Serum metabolites of male Swiss Webster mice colonized with a five-member defined gut community

Germ-free adult male Swiss Webster mice were colonized with a mixture of five human gut bacteria (Bacteroides thetaiotaomicron, Collinsella aerofaciens, Eubacterium rectale, Parabacteroides distasonis and Edwardsiella tarda) and kept for four weeks on standard chow before serum was collected. This community deliberately leaves out Clostridium sporogenes, the tryptophan-reducing member of a related six-member community. Metabolites were identified by matching retention time and mass to a library of authentic standards.

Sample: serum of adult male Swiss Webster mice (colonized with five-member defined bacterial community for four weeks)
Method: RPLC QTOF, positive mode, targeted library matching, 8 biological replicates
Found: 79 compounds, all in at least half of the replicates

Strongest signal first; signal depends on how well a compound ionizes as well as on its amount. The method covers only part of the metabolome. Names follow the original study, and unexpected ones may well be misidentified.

1. Valine
2. Phenylalanine
3. Allo-isoleucine or Isoleucine
4. Tryptophan
5. Tyrosine
6. Methionine
7. Azelaic acid
8. Choline
9. Carnitine
10. Suberic acid
11. Pyroglutamic acid
12. Betaine
13. Proline
14. Nicotinamide
15. Creatine
16. Serotonin
17. Homovanillic acid
18. Adipic acid
19. Glycerophosphocholine
20. CAR 3:0
21. 2,6-Dimethoxybenzoic acid
22. Deoxycarnitine
23. Glutamine
24. 4-Methylcatechol
25. Sphinganine
26. Lysine
27. Sebacic acid
28. Trigonelline
29. Phenylacetylglycine
30. 1,6-Anhydroglucose
31. Taurine
32. Hydroquinone
33. Adenosine
34. Isovalerylglycine
35. Thymine
36. Uridine
37. Phenylacetic acid
38. Palmitic acid
39. Hexose phosphate
40. Methyl indole-3-acetate
41. Pyridoxamine
42. Pyrogallol
43. Hexanoylglycine
44. Citrulline
45. Alanine or Beta-Alanine or Sarcosine
46. Pantothenic acid
47. 5-Hydroxymethyl-2-furancarboxylic acid
48. Vanillic acid
49. N-Acetylleucine
50. Glutamic acid or N-Methyl-aspartic acid
51. Indolelactic acid
52. N-Butyrylglycine
53. N-Acetylphenylalanine
54. 3-Hydroxyglutaric acid
55. Ornithine
56. Heptadecanoic acid
57. Creatinine
58. Elaidic acid or Oleic acid or Petroselinic acid
59. Citric acid
60. Methyladipic acid or Pimelic acid
61. Dihydrouracil
62. Allantoin
63. 2,6-Diaminoheptanedioic acid
64. MG 14:0
65. Kynurenic acid
66. Stearic acid
67. 3-Methylhistamine
68. S-Adenosylhomocysteine
69. N-Acetylglutamine
70. 5-Hydroxytryptophan
71. N-(Indol-3-ylacetyl)alanine
72. Homocitrulline
73. Indoleacetic acid
74. Lumichrome
75. Corticosterone or Reichstein's substance S
76. 5'-Methylthioadenosine
77. N-Acetyltyrosine
78. 4-Pyridoxic acid
79. 2-Aminoadipic acid

Branched-chain and aromatic amino acids dominate.